**EPB41L2 (Erythrocyte membrane protein band 4.1 like 2), Cavia porcellus**

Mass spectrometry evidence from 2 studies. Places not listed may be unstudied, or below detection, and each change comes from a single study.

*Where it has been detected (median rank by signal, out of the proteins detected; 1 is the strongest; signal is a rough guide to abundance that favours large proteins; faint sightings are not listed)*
• choroid	no. 19 of 6700 (1 study)
• sclera	no. 21 of 6100 (1 study)
• retina	no. 24 of 6600 (1 study)
• cochlea	no. 250 of 1300 (1 study)